LOC100818012 Ubiquitin receptor RAD23 in Glycine max

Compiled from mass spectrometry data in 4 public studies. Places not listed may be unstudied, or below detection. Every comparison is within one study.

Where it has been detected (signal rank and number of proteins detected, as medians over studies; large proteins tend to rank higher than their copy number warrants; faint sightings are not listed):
tofu: #500 of 1300 (1 study)
alternative protein food: #1100 of 4300 (1 study)
leaf: #4100 of 7200 (1 study)

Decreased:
flooding-tolerant mutant line vs wild type, both flooded for 2 days, in roots including hypocotyl of 4-day-old soybean seedlings, flooding-tolerant mutant line vs roots including hypocotyl of 4-day-old soybean seedlings, cultivar Enrei: 110× (n=3)